# Rattus norvegicus N-terminal kinase-like protein (Scyl1)

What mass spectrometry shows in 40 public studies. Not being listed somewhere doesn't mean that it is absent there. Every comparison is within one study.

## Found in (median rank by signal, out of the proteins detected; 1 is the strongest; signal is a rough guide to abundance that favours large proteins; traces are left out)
* INS-1 832/13 cells; no. 810 of 3200 (1 study)
* astrocytes; no. 900 of 3700 (1 study)
* INS-1E cells; no. 1200 of 6300 (2 studies, 930 to 1400)
* RCS cells; no. 1300 of 3400 (1 study)
* prostate; no. 1500 of 3900 (1 study)
* cardiac fibroblasts; no. 1400 of 2800 (1 study)
* cortical neurons; no. 1800 of 4700 (1 study)
* submandibular gland; no. 1900 of 4700 (1 study)
* PC12 cells; no. 1500 of 2700 (2 studies, 920 to 2000)
* NR8383 cells; no. 2200 of 6000 (1 study)
* frontal cortex; no. 2400 of 6700 (1 study)
* liver; no. 1800 of 3700 (5 studies, 240 to 3000)
* cardiomyocytes; no. 2000 of 4200 (2 studies, 1700 to 2300)
* bone marrow mesenchymal stromal cells; no. 2600 of 7300 (1 study)
* hippocampus; no. 2800 of 8000 (3 studies, 2800 to 3800)
* neurointermediate lobe of pituitary; no. 2700 of 7400 (2 studies, 1800 to 3600)
* spinal cord; no. 2600 of 6200 (3 studies, 2400 to 3500)
* INS-1 cells; no. 2400 of 5000 (1 study)
* testis; no. 2300 of 4200 (2 studies, 1700 to 2900)
* lateral septum; no. 2200 of 3800 (1 study)
* kidney; no. 3300 of 7600 (2 studies, 2900 to 3700)
* heart; no. 3100 of 6700 (1 study)
* medial amygdala; no. 2600 of 4500 (1 study)
* heart primordium; no. 3300 of 7200 (1 study)
* primitive heart tube; no. 3400 of 7100 (1 study)
* cultured neuronal cells; no. 3200 of 6300 (1 study)
* right atrium; no. 3400 of 5700 (1 study)
* left atrium; no. 3600 of 5600 (1 study)

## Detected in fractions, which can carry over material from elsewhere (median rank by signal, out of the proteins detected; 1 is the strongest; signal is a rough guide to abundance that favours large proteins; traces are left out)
* INS-1E cells, cytoplasm; no. 740 of 6800 (1 study)
* INS-1E cells, membranes; no. 1300 of 9300 (1 study)
* L6 myoblasts, membranes; no. 1400 of 6200 (1 study)

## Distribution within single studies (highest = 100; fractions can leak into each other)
* right atrium 100, left atrium 79, right ventricle 50, left ventricle 36
* fractions of INS-1E cells: cytoplasm 100, whole 58, membranes 33, nucleus 13

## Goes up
* neonatal rat ventricular myocytes in culture; Tbx18 transduction vs GFP transduction: 1.3× (n=5)
* rat PC12 cells (total cell lysate); ATG5 knockout vs wild type: 1.8× (n=3)

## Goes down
* rat RCS chondrosarcoma cells; Torin1 vs untreated, wild type: 1.6× (n=4)

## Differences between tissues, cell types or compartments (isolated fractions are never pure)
* Rattus norvegicus INS-1E cells; membrane fraction vs total lysate: 2× lower (n=3)
* Rattus norvegicus INS-1E cells; nucleus vs total lysate: 4.8× lower (n=3)
* heart tissue of rats; left atrium vs left ventricle: 2.1× higher (n=3)